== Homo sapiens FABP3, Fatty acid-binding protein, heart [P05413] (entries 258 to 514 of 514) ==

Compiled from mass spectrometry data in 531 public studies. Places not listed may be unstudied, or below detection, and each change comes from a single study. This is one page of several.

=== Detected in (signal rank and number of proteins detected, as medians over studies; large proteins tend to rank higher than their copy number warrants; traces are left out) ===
liver; #2300 of 4800 (16 studies, middle half 1600 to 2600)
OVSAHO cells; #2300 of 5000 (1 study)
SU-DIPGXIII cells; #1700 of 2600 (1 study)
esophagus; #2600 of 6000 (1 study)
urinary bladder; #2300 of 4600 (1 study)
AsPC-1 cells; #2100 of 4000 (3 studies, 1300 to 2400)
mesangial cells; #2800 of 6800 (1 study)
neural progenitor cells; #2800 of 6500 (2 studies, 2400 to 3100)
pancreas; #2600 of 5500 (2 studies, 2400 to 2800)
iPSC-derived cardiomyocyte differentiation culture; #2300 of 4400 (1 study)
liver spheroids; #2700 of 5900 (1 study)
Burkitt lymphoma tumor; #2500 of 4900 (1 study)
MRC-5 cells; #2100 of 3500 (1 study)
KURAMOCHI cells; #2600 of 5100 (1 study)
induced hepatocytes; #2800 of 5900 (1 study)
kidney organoids; #2300 of 3800 (2 studies, 2100 to 2500)
pleura; #2700 of 5500 (1 study)
perirhinal cortex; #2600 of 4900 (1 study)
SW480 cells; #3300 of 7900 (5 studies, 570 to 4000)
mesenchymal stem cells; #3100 of 6900 (2 studies, 1500 to 4700)
colon mucosa; #2300 of 3600 (2 studies, 2000 to 2600)
renal proximal tubular epithelial cells (Homo sapiens with BK polyomavirus); #3300 of 7500 (1 study)
valve interstitial cells; #3300 of 7600 (1 study)
renal proximal tubular epithelial cells; #3300 of 7500 (1 study)
iPSC-derived midbrain progenitor cells; #3100 of 6700 (1 study)
A431 cells; #2600 of 4400 (1 study)
pancreatic stroma; #2900 of 5300 (1 study)
ACHN cells; #2400 of 3400 (1 study)
pancreatic stellate cells; #2600 of 4200 (1 study)
lentoid bodies; #3800 of 8700 (1 study)
head and neck squamous cell carcinoma tumor; #4000 of 9200 (1 study)
Huh7 cells; #3700 of 7500 (4 studies, 2800 to 6200)
jejunal mucosa; #3400 of 6400 (1 study)
Ewing sarcoma cells; #3700 of 7300 (1 study)
bone marrow mesenchymal stromal cells; #3300 of 5800 (1 study)
Huh7 cells (Homo sapiens with MERS coronavirus); #3600 of 6900 (1 study)
exocrine pancreas parenchyma; #3400 of 5900 (1 study)
pancreatic duct-like organoids; #3200 of 5200 (2 studies, 2900 to 3600)
brain organoids (Homo sapiens with Oropouche virus); #3200 of 5200 (1 study)
SW1990 cells; #3800 of 7000 (1 study)
SH-SY5Y cells; #4400 of 8700 (1 study)
JeKo-1 cells; #3500 of 5500 (1 study)
WM239A cells; #4000 of 7200 (1 study)
fibroblasts (Homo sapiens with Human betaherpesvirus 5); #4000 of 6900 (1 study)
Ewing sarcoma xenograft tumors (Homo sapiens with Mus musculus); #3600 of 5600 (1 study)
cancer cell lines; #4200 of 7300 (1 study)
iPSC-derived neural cells; #4500 of 8300 (1 study)
BT-549 cells; #3900 of 6100 (2 studies, 3300 to 4500)
THP-1 cells; #3900 of 6000 (1 study)
pluripotent stem cells; #3900 of 5600 (1 study)
IMR-90 cells; #4700 of 8500 (1 study)
MAST109 cells; #4800 of 8700 (1 study)
MCF7 cells; #4400 of 7200 (3 studies, 4300 to 5000)
giant cell tumor of bone cells; #4500 of 7000 (1 study)
TT cells; #5000 of 8100 (1 study)
SW620 cells; #5300 of 7900 (1 study)

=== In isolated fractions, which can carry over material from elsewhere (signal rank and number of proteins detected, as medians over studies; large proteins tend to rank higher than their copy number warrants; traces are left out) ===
foreskin fibroblasts, cytoplasm; #59 of 5900 (1 study)
hippocampus, lysis buffer extract; #62 of 4300 (1 study)
breast milk, milk serum; #15 of 200 (1 study)
myotubes, culture medium; #53 of 2500 (1 study)
hippocampus, RIPA buffer extract; #160 of 4200 (1 study)
milk, extracellular vesicles; #31 of 140 (1 study)
blood, depleted of abundant proteins; #88 of 1100 (1 study)
brain, total lysate; #150 of 1100 (1 study)
monocyte-derived macrophages, culture medium; #180 of 930 (1 study)
engineered vascular tissue, soluble extract; #540 of 8100 (1 study)
white matter, extracellular vesicles; #370 of 3500 (1 study)
frontal cortex, aggregate-depleted supernatant; #280 of 1500 (1 study)
brain, sarkosyl-insoluble fraction; #370 of 2500 (1 study)
skeletal muscle, mitochondria-enriched fraction; #250 of 1100 (1 study)
SW480 cells, culture medium; #530 of 5100 (1 study)
angular gyrus, sarkosyl-insoluble fraction; #750 of 7500 (1 study)
stomach, ultrafiltrate below 10 kDa; #360 of 1700 (1 study)
frontal cortex, high-speed pellet; #300 of 1100 (1 study)
Brodmann area 39 cortex, sarkosyl-insoluble fraction; #330 of 1200 (1 study)
urine, extracellular vesicles; #400 of 1600 (2 studies, 370 to 430)
aorta, whole extract; #490 of 2000 (1 study)
naive pluripotent stem cells, chromatin; #850 of 5600 (1 study)
frontal cortex, sarkosyl-insoluble fraction; #550 of 2100 (1 study)
retina, lysis buffer extract; #810 of 4400 (1 study)
virions (Human betaherpesvirus 5 with Homo sapiens); #670 of 2800 (1 study)
fibroblasts, cytosol; #1100 of 6100 (1 study)
fibroblasts, cytosol (Homo sapiens with Murine respirovirus); #1100 of 5900 (1 study)
vascular smooth muscle cells, extracellular vesicles; #920 of 3900 (1 study)
cerebral cortex, synaptoneurosomes; #1100 of 5400 (1 study)
retina, RIPA buffer extract; #1100 of 4600 (1 study)
angular gyrus, Sarkosyl-soluble fraction; #1200 of 4000 (1 study)
neuroblastoma xenograft, plasma membrane; #1300 of 4400 (1 study)
foreskin fibroblasts, nucleus; #1300 of 4500 (1 study)
spinal cord, synaptoneurosomes; #1600 of 5500 (1 study)

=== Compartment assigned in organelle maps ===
cytosol; SGBS adipocytes, SGBS preadipocytes

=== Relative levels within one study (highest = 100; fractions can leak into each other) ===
CAL-51 cells 100, HCC1143 cells 16, MDA-MB-157 cells 9, HCC38 cells 9, down to T47D cells 6
HCC1937 cells 100, MDA-MB-231 cells 76, BT-549 cells 75, HCC2157 cells 72, down to SUM185PE cells 27
cortical neurons 100, neural progenitor cells 5, induced pluripotent stem cells 5
induced pluripotent stem cells 100, HT-29 cells 13, RKO cells 5
embryoid bodies 100, embryonic stem cells 90, foreskin fibroblasts 46
embryoid bodies 100, embryonic stem cells 99, foreskin fibroblasts 56
SK-MEL-1 cells 100, SK-MEL-3 cells 6, RPMI-7951 cells 1, G-361 cells 1, down to SH-4 cells 1
CCRF-SB cells 100, COG-LL-394h cells 69, COG-LL-356h cells 67, COG-LL-355h cells 56, down to HPB-ALL cells 3
COR-L24 cells 100, TT cells 26
foreskin fibroblasts 100, 2102Ep cells 3, embryonic stem cells 2
spinal cord 100, subplate 99, cerebellar white matter 56, cerebral cortex 56, down to cerebellar cortex 32
stromal vascular fraction 100, white adipose tissue 36
SNU-182 cells 100, HuH-6 cells 29, Huh7 cells 8, Hep3B cells 1, down to PH5CH hepatocytes 1
AsPC-1 cells 100, SW1990 cells 34
SNU-182 cells 100, Huh-6 cells 29, Huh7 cells 8, Hep3B cells 1, down to PH5CH cells 1
OVSAHO cells 100, KURAMOCHI cells 88, IGROV1 cells 18, CaOV3 cells 12, down to A2780 cells 8

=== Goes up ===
human ASC/TERT1 adipose-derived mesenchymal stem cells carrying an empty vector | osteogenic induction for 14 days vs growth medium (day 0), mock control cells | 8.8× (n=3)
human ASC/TERT1 adipose-derived mesenchymal stem cells carrying a control shRNA vector | osteogenic induction for 14 days vs growth medium (day 0), control shRNA cells | 4.1× (n=3)
primary B cells isolated from human peripheral blood and cultured | EBV infection (4 days) vs uninfected | 3.5× (n=3)
primary B cells isolated from human peripheral blood and cultured | EBV infection (7 days) vs uninfected | 7.4× (n=3)
primary B cells isolated from human peripheral blood and cultured | EBV infection (14 days) vs uninfected | 9.1× (n=3)
primary B cells isolated from human peripheral blood and cultured | EBV infection (28 days) vs uninfected | 8.1× (n=3)
human Calu-3 cells | SARS-CoV-2 infection (24 h) vs mock | 1.3× (n=3)
human pluripotent stem cell-derived cardiac organoids | directed maturation protocol vs serum-free protocol | 1.8× (n=4)
primary human intrahepatic cholangiocytes grown in culture | 0.3 µM Compound X (18 h) vs DMSO vehicle | 2.2× (n=3)
primary human intrahepatic cholangiocytes grown in culture | 1 µM Compound X (18 h) vs DMSO vehicle | 4.9× (n=3)
primary human intrahepatic cholangiocytes grown in culture | 3 µM Compound X (18 h) vs DMSO vehicle | 6.7× (n=3)
cortical neurons differentiated from human induced pluripotent stem cells vs neural progenitor cells differentiated from human induced pluripotent stem cells | neurons vs neural progenitor cells | 17× (n=6)
10-week cortical organoids differentiated from human induced pluripotent stem cells vs human induced pluripotent stem cells (UCLiOO017-A-1 line) | cortical organoids (IDMA medium) vs undifferentiated iPSCs | 39× (n=3)
10-week cortical organoids differentiated from human induced pluripotent stem cells vs human induced pluripotent stem cells (UCLiOO017-A-1 line) | cortical organoids (BrainPhys medium) vs undifferentiated iPSCs | 10× (n=3)
human CRL-1620 brain cancer cells | Plasmax vs EMEM culture medium | 4× (n=3)
normal human dermal fibroblasts cultured in vitro | conversion into adipocyte-like cells vs non-converted fibroblasts | 12× (n=6)
adipocytes differentiated in culture from stromal vascular fraction cells of human subcutaneous adipose tissue | rosiglitazone vs solvent control | 20× (n=7)
laser-microdissected epithelial cells from human fallopian tube lesions and high-grade serous carcinoma | STIL vs FOXJ1-negative epithelium | 3× (n=8)
human HepG2 cells | simvastatin (25 µM, 48 h) vs vehicle control | quantified only in simvastatin (n=3, technical repeats)
human embryonic stem cell-derived skeletal muscle myotubes (GENEA016 line) differentiated in culture | follistatin vs untreated | 1.7× (n=3)
human HMC3 microglia cells | PLD3 knockout vs wild type | 2.9× (n=3)
human Huh7 hepatoma cells | 10 mM FAC vs untreated | 2× (n=4)
human Huh7 hepatoma cells | 10 mM FAC with copper vs untreated | 1.9× (n=4)
H9 human embryonic stem cells differentiating into induced neurons by NGN2 induction | day 2 vs day 0 of neuronal differentiation | 2.4× (n=2)
H9 human embryonic stem cells differentiating into induced neurons by NGN2 induction | day 4 vs day 0 of neuronal differentiation | 2.2× (n=2)
H9 human embryonic stem cells differentiating into induced neurons by NGN2 induction | day 6 vs day 0 of neuronal differentiation | 1.4× (n=2)
H9 human embryonic stem cells differentiating into induced neurons by NGN2 induction | day 8 vs day 0 of neuronal differentiation | 1.4× (n=2); this study has 3 more such comparisons
human iPSC-derived NGN2-induced glial-free excitatory neurons (igNeurons) differentiated from iPSCs | day 40 neurons vs undifferentiated iPSCs | 1.6× (n=3)
human H9 embryonic stem cell-derived induced neurons at day 20 of differentiation | ATG12 knockout vs wild type | 1.4× (n=4)
human iPSC-derived cells carrying doxycycline-inducible NGN2, cultured feeder-free | day 7 of neuronal induction vs undifferentiated iPSCs | 7.7× (n=3)
human iPSC-derived cells carrying doxycycline-inducible NGN2, cultured feeder-free | day 14 of neuronal induction vs undifferentiated iPSCs | 2.8× (n=3)
human iPSC-derived cardiomyocytes | day 60 vs day 5 of maturation, wild type | 130× (n=3)
human iPSC-derived cardiomyocytes | day 60 vs day 5 of maturation, cTnC D65A mutant | 57× (n=3)
human KOLF2.1J iPSCs differentiated into neurons in culture | day 10 of neuronal differentiation vs undifferentiated iPSCs | 1.7× (n=5)
human KOLF2.1J iPSCs differentiated into neurons in culture | day 21 of neuronal differentiation vs undifferentiated iPSCs | 2× (n=5)
human KOLF2.1J iPSCs differentiated into neurons in culture | day 28 of neuronal differentiation vs undifferentiated iPSCs | 1.7× (n=5)
human NGN3-inducible iPSC-derived neurons (NGN3m line) differentiated in culture | day 1 vs day 0 of doxycycline-induced NGN3 differentiation | 2× (n=3)
human NGN3-inducible iPSC-derived neurons (NGN3m line) differentiated in culture | day 3 vs day 0 of doxycycline-induced NGN3 differentiation | 4.8× (n=3)
human NGN3-inducible iPSC-derived neurons (NGN3m line) differentiated in culture | day 5 vs day 0 of doxycycline-induced NGN3 differentiation | 4.4× (n=3)
immortalized human KM155C25 skeletal muscle satellite cells | differentiation day 1 (24 h) vs proliferating myoblasts (day -1) | 1.8× (n=3)
immortalized human KM155C25 skeletal muscle satellite cells | differentiation day 2 (48 h) vs proliferating myoblasts (day -1) | 2.6× (n=3)
immortalized human KM155C25 skeletal muscle satellite cells | differentiation day 3 (72 h) vs proliferating myoblasts (day -1) | 6.5× (n=3)
immortalized human KM155C25 skeletal muscle satellite cells | differentiation day 4 (96 h) vs proliferating myoblasts (day -1) | 11× (n=3)
RIPA-soluble protein fraction of human liver tissue | severe alcohol-related hepatitis vs healthy liver | 1.8× (n=11)
RIPA-soluble protein fraction of human liver tissue | severe alcohol-related hepatitis vs alcohol-related cirrhosis | 2.5× (n=12)
human LM3 hepatocellular carcinoma cells | MALAT1 knockdown vs negative control | 1.7× (n=3)
human LX2 hepatic stellate cells | A-83-01 vs no inhibitor, both with TGFb | 2.4× (n=3)
monocyte-derived myeloid cells from healthy human blood donors vs monocytes from healthy human blood donors | M1 macrophages vs monocytes | 11× (n=3)
monocyte-derived myeloid cells from healthy human blood donors vs monocytes from healthy human blood donors | M2 macrophages vs monocytes | 19× (n=3)
human macrophages cultured on type I collagen | M2a vs M1 polarization, both in 2D culture | 13× (n=2)
human macrophages cultured on type I collagen | M2a vs M1 polarization, both in 3D collagen gel | 13× (n=2)
human MDA-MB-231 triple-negative breast cancer cells | cisplatin-resistant vs cisplatin-sensitive | 5.3× (n=3)
human MO3.13 oligodendroglial cell line | PMA (96 h) vs untreated | 4.3× (n=3)
human MO3.13 oligodendroglial cell line | PMA vs untreated | 3.2× (n=3)
human iPSC-derived patterned motor neurons | differentiation time point 10 vs time point 1 | 3.2× (n=2)
primary human myotubes differentiated in culture from skeletal muscle myoblasts in serum-free medium | IGF1 supplementation vs none, day 5 of differentiation | 2.2× (n=4)
primary human myotubes differentiated in culture from skeletal muscle myoblasts in serum-free medium | IGF1 supplementation vs none, day 7 of differentiation | 2× (n=4)
primary human myotubes differentiated in culture from skeletal muscle myoblasts in serum-free medium | IGF1 supplementation vs none, day 8 of differentiation | 2× (n=4)
primary human myotubes differentiated in culture from skeletal muscle myoblasts in serum-free medium | IGF1 supplementation vs none, day 9 of differentiation | 2× (n=4); this study has 3 more such comparisons
human high-grade serous ovarian cancer cells | MEK inhibitor (72 h) vs DMSO | 2.1× (n=3)
formalin-fixed paraffin-embedded pancreas tissue from people | acinar cell carcinoma vs normal | 1.7× (n=9)
formalin-fixed paraffin-embedded pancreas tissue from people | pancreatic ductal adenocarcinoma vs normal | 2.4× (n=9)
human PSN1 pancreatic cancer cells | JNJ-64619178 plus indisulam (96 h) vs DMSO | 1.9× (n=8)
human RD embryonal rhabdomyosarcoma cells | STAU1 knockdown vs control | 3.9× (n=3)
human ReNcell neural stem cells differentiated into neurons | day 3 vs day 0 of neuronal induction, 2D culture | 1.4× (n=2)
human ReNcell neural stem cells differentiated into neurons | day 8 vs day 0 of neuronal induction, 2D culture | 1.6× (n=2)
human ReNcell neural stem cells differentiated into neurons | day 18 vs day 0 of neuronal induction, 2D culture | 1.7× (n=2)
human ReNcell neural stem cells differentiated into neurons | day 8 vs day 0 of neuronal induction, 3D culture | 1.7× (n=2)
in vitro differentiated human SGBS adipocytes | rosiglitazone vs DMSO (8 days) | 1.8× (n=3)
in vitro differentiated human SGBS adipocytes | 10 µM TBBPA vs DMSO (8 days) | 1.6× (n=4)
in vitro differentiated human SGBS adipocytes | 10 µM TCBPA vs DMSO (8 days) | 1.5× (n=4)
vastus lateralis skeletal muscle of adult men | long-term endurance training vs untrained, in men | 1.3× (n=9)
intact dorsal forebrain-enriched telencephalic organoids grown from human H9 embryonic stem cells | day 60 vs day 40 | 2× (n=3)
intact dorsal forebrain-enriched telencephalic organoids grown from human H9 embryonic stem cells | day 90 vs day 60 | 1.8× (n=3)
post-mortem middle temporal lobe grey matter from human donors | early-onset Alzheimer's disease vs age-matched cognitively unimpaired younger controls | 1.9× (n=11)
PMA-differentiated human THP-1 macrophages vs human THP-1 cells | PMA-differentiated M0 macrophages vs undifferentiated THP-1 monocytes | 18× (n=3)
urine of adult people | CKD stage 5 vs healthy controls | 5.2× (n=6)
urine of adult people | CKD stage 5 vs CKD stage 1 | 4.7× (n=9)
urine of people in living kidney transplantation | recipients 4 weeks after transplantation vs donors before transplantation | 3.1× (n=23)

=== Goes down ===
human Caco-2 cells | SARS-CoV-2 infection (24 h) vs mock | 1.4× (n=3)
human Calu-3 lung adenocarcinoma cells | alpha variant SARS-CoV-2 (7 days) vs not infected | 1.4× (n=3)
human neural stem cells differentiated in culture for 14 days vs human neural stem cells in culture | 14 days of differentiation (PBS) vs undifferentiated | 3.5× (n=3)
embryoid bodies differentiated from human hi12 iPSCs vs human hi12 induced pluripotent stem cells | embryoid bodies vs iPSCs | 1.5× (n=3)
immature hepatocytes (day 16 of differentiation) derived from human embryonic stem cells | HNF4A DNA-binding domain deletion vs wild type, at day 16 | 1.8× (n=4)
human HFFF-TERT fibroblasts | MG132 (from 2 h after infection) vs no MG132, in vaccinia virus infection at 12 h | 1.4× (n=3)
day-12 induced neurons derived from human H9 embryonic stem cells | FAM134A/B/C, TEX264 and CCPG1 quintuple knockout vs wild type | 1.5× (n=3)
day-12 induced neurons derived from human H9 embryonic stem cells | CCPG1 loss added to FAM134A/B/C and TEX264 quadruple knockout (quintuple vs quadruple knockout) | 1.3× (n=3)
infrarenal abdominal aorta tissue from human adults | aneurysm tissue without thrombus vs control aorta | 4.8× (n=5)
human iPSC-derived endothelial cells vs human induced pluripotent stem cells | iPSC-derived endothelial cells (day 21) vs undifferentiated iPSCs | 6× (n=3)
human induced pluripotent stem cells differentiated into keratinocytes in culture | day 17 of differentiation vs day 0 | 2.3× (n=5)
human KOLF2.1J iPSCs differentiated into neurons in culture | day 3 of neuronal differentiation vs undifferentiated iPSCs | 1.8× (n=5)
human iPSC-derived (KOLF2.1J) neurons differentiated for 21 days | HSV-1 (MOI 1, 5 days) vs mock infection | 2.8× (n=3)
human Ff-I01 iPSCs differentiated into hepatocyte-like cells in 2D culture | day 4 of differentiation vs day 0 iPSCs | 2.6× (n=2)
human Ff-I01 iPSCs differentiated into hepatocyte-like cells in 2D culture | day 7 of differentiation vs day 0 iPSCs | 7× (n=3)
human Ff-I01 iPSCs differentiated into hepatocyte-like cells in 2D culture | day 9 of differentiation vs day 0 iPSCs | 8.1× (n=3)
human Ff-I01 iPSCs differentiated into hepatocyte-like cells in 2D culture | day 11 of differentiation vs day 0 iPSCs | 7.6× (n=3); this study has 3 more such comparisons
formalin-fixed paraffin-embedded kidney transplant biopsies from patients | polyomavirus BK nephropathy vs stable graft function control | 3.5× (n=5, technical repeats)
formalin-fixed paraffin-embedded kidney explant tissue from humans | diabetic kidney disease vs non-diseased kidney | 1.6× (n=5)
kidney organoids differentiated from human induced pluripotent stem cells | day 34 vs day 22 of differentiation | 2.1× (n=3)
left ventricular myocardium of human hearts | HFrEF without right ventricular dysfunction vs non-failing donor hearts | 1.6× (n=10)
liver tissue from patients with hepatocellular carcinoma | hepatocellular carcinoma tumor vs adjacent non-tumor tissue | 2.4× (n=124)
formalin-fixed paraffin-embedded liver tissue from patients with hepatocellular carcinoma | lymphocyte-rich hepatocellular carcinoma vs adjacent normal tissue | 1.6× (n=13)
immune cell-depleted cell pellets (tumor, hepatocyte and stromal cells) from liver tissue of patients with hepatocellular carcinoma | hepatocellular carcinoma tumor vs adjacent non-tumorous liver | 2.6× (n=29)
early-stage non-small cell lung cancer tumours | squamous cell carcinoma vs adenocarcinoma | 1.5× (n=32)
human MCF7 breast cancer cells | long-term estrogen-deprived (LTED) vs parental, both serum-starved and unstimulated | quantified only in parental 0 min (n=3)
human MCF7 breast cancer cells | tamoxifen-resistant (TAMR) vs parental, both serum-starved and unstimulated | quantified only in parental 0 min (n=3)
human MCF7 breast cancer cells | long-term estrogen-deprived (LTED) cells in their own estrogen-free medium vs parental cells in normal medium | quantified only in parental (n=3)
human MCF7 breast cancer cells | tamoxifen-resistant (TAMR) cells with 4-hydroxytamoxifen vs parental cells in normal medium | quantified only in parental (n=3)
human MCF7 breast cancer cells | long-term estrogen deprivation vs parental regular medium | 26× (n=3)
monocyte-derived myeloid cells from healthy human blood donors | CAF-induced MDSC vs immature dendritic cells | 1.6× (n=3)
full-thickness skin biopsies from leg wounds of healthy older adults | 2 days after wounding vs 1 day after wounding | 1.5× (n=14)
full-thickness skin biopsies from leg wounds of healthy older adults | 7 days after wounding vs 1 day after wounding | 2× (n=14)
human SK-N-BE2 neuroblastoma cells | VZV infection (22 h) vs uninfected | 1.5× (n=4)
sonicate fluid from arthroplasty components removed at revision surgery from people | periprosthetic joint infection vs non-infectious arthroplasty failure | 4.8× (n=24)
human pluripotent stem cells differentiating into cerebral organoids | 4 days vs 0 min of differentiation | 1.5× (n=4)
human SW620 colorectal adenocarcinoma cells vs human SW480 colorectal adenocarcinoma cells | SW620 vs SW480 cells | 2.5× (n=3)
culture supernatant of human THP-1 cells | TNF plus cycloheximide (4 h) vs before treatment | 1.9× (n=4)

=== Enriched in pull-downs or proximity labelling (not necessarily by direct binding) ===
primary high-grade serous ovarian cancer cells derived from patient ascites and cultured ex vivo | 3D spheres enriched for cancer stem cells vs adherent 2D culture | 2.9× (n=10)

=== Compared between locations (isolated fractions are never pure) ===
Homo sapiens | embryonal carcinoma cells vs foreskin fibroblasts | 23× lower (n=3)
Homo sapiens | primary adipocytes vs stromal vascular fraction | 5.6× lower (n=7)
guanidine-HCl extracts of thoracic aortic aneurysm tissue from patients | anion exchange late peak vs protein extract | 25× lower (n=3)
guanidine-HCl extracts of thoracic aortic aneurysm tissue from patients | anion exchange early peak vs protein extract | quantified only in Protein extract (n=3)
extracellular vesicles isolated by density gradient from postmortem brain tissue of individuals with Alzheimer's disease | density fraction 4 (endo-lysosomal-enriched EVs) vs fraction 1 (plasma membrane-enriched EVs) | 2.2× lower (n=8)
extracellular vesicles isolated by density gradient from postmortem brain tissue of individuals with Alzheimer's disease | density fraction 7 (mitochondria-enriched EVs) vs fraction 4 (endo-lysosomal-enriched EVs) | 2.1× lower (n=8)
extracellular vesicles isolated by density gradient from postmortem brain tissue of individuals with Alzheimer's disease | density fraction 8 vs fraction 1 | 4.1× lower (n=5)
archival FFPE triple-negative breast cancer tissue, laser-microdissected cellular neighborhoods | immune-enriched vs tumor-enriched cellular neighborhood | quantified only in immune-enriched (n=4)
cortical brain tissue of healthy adult humans | isolated cerebral vessels vs bulk cortical tissue | 11× lower (n=4)
Homo sapiens | embryonic stem cells vs foreskin fibroblasts | 47× lower (n=3)
laser-microdissected epithelial cells from human fallopian tube lesions and high-grade serous carcinoma | FOXJ1-positive vs FOXJ1-negative epithelium | 2× lower (n=25)
laser-capture microdissected formalin-fixed lung tissue from humans | fibroblastic foci vs IPF alveoli | 3.3× higher (n=12)
Homo sapiens | foreskin fibroblasts vs H9 embryonic stem cells | 1.9× lower (n=3)
Homo sapiens | foreskin fibroblasts vs HS980 embryonic stem cells | 1.8× lower (n=3)
Homo sapiens foreskin fibroblasts | nuclear vs cytoplasmic fraction, mock-infected | 18× lower (n=3)
Homo sapiens | HT-29 cells vs iPSCs | 7.9× lower (n=3)
Homo sapiens | Huh-7 Lunet hepatoma cells vs HEK293 cells | quantified only in Huh-7 Lunet (n=4)
Homo sapiens | HUVECs vs iPSCs | quantified only in iPSC (n=3)
Homo sapiens | KURAMOCHI vs NIHOVCAR3 cells | 2.1× higher (n=6)
Homo sapiens | KURAMOCHI vs CAOV3 cells | 7.5× higher (n=6)
Homo sapiens | hSYN1::dTomato+ neurons vs SOX2::EGFP+ progenitors at day 40 | 2.8× higher (n=3)
Homo sapiens | hSYN1::dTomato+ neurons vs SOX2::EGFP+ progenitors at day 60 | 4.8× higher (n=3)
Homo sapiens | hSYN1::dTomato+ neurons vs SOX2::EGFP+ progenitors at day 90 | 3.1× higher (n=3)
Homo sapiens | hSYN1::dTomato+ neurons vs SOX2::EGFP+ progenitors at day 120 | 2.4× higher (n=3)
Homo sapiens | RKO cells vs iPSCs | 19× lower (n=3)
Homo sapiens skeletal muscle | type II vs type I fibers, before training | 1.7× lower (n=12)
Homo sapiens skeletal muscle fibers | fast-twitch vs slow-twitch fibers, before training | 1.6× lower (n=5)
formalin-fixed paraffin-embedded mid-gestation human fetal brain tissue (14-16 gestational weeks) | spinal cord vs cerebral cortex | 1.7× higher (n=6)
Homo sapiens | fibroblast-like synoviocytes vs mesenchymal stromal cells | 8.6× higher (n=5)
Homo sapiens | type 2 vs type 1 fibres, before training | 1.9× lower (n=5)
Homo sapiens | whole adipose tissue vs stromal vascular fraction | 2.3× lower (n=7)

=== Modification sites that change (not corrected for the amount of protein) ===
K91 ubiquitylation (GlyGly on lysine) (P05413): left atrial appendage tissue of patients undergoing cardiac valve surgery | atrial fibrillation vs sinus rhythm | 1.5× higher (n=3)